== Sus scrofa MOB family member 4, phocein (MOBKL3) [A0A5G2QZR9] ==

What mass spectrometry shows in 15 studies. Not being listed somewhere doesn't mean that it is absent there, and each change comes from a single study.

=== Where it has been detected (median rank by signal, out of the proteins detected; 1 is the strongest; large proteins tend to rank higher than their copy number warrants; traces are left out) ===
* skeletal muscle | #760 of 3000 (1 study)
* lung | #1300 of 4200 (2 studies, 1000 to 1500)
* lung | #1400 of 4600 (1 study)
* fermented sausage (Sus scrofa with Lactococcus lactis) | #940 of 1900 (1 study)
* liver | #2300 of 5600 (1 study)
* caudate nucleus | #2200 of 5100 (1 study)
* lung lower lobe | #1800 of 3200 (1 study)
* heart left ventricle | #1900 of 3500 (1 study)
* airway leukocytes | #1600 of 2400 (1 study)
* heart | #1600 of 2400 (1 study)
* cerebral cortex | #2300 of 4600 (1 study)
* lung upper lobe | #1800 of 2900 (1 study)
* ileum | #2000 of 3300 (1 study)
* pancreas | #2800 of 6000 (1 study)
* left atrium | #2600 of 5200 (1 study)
* left ventricle | #2500 of 5000 (1 study)
* right atrium | #2700 of 5200 (1 study)
* endometrium | #2800 of 5100 (1 study)
* right ventricle | #2900 of 5000 (1 study)
* anterior pituitary cells | #4400 of 6400 (1 study)